== ddx42 ATP-dependent RNA helicase DDX42 in Danio rerio ==

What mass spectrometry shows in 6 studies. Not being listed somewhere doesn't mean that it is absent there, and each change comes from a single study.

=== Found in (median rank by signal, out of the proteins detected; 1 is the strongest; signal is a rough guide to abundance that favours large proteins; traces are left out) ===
embryo  rank 1000 of 1500 (1 study)
liver  rank 2000 of 5200 (1 study)
PAC2 cells  rank 2700 of 6400 (1 study)
ventricle  rank 2800 of 5000 (1 study)
atrium  rank 3000 of 5300 (1 study)
larval trunk  rank 3300 of 5700 (1 study)

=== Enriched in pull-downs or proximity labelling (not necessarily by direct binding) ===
BONCAT (DBCO-agarose click) pull-downs from whole zebrafish larvae; AHA-labeled (4 mM, 48 h) vs unlabeled control: quantified only in AHA 48 h (n=3)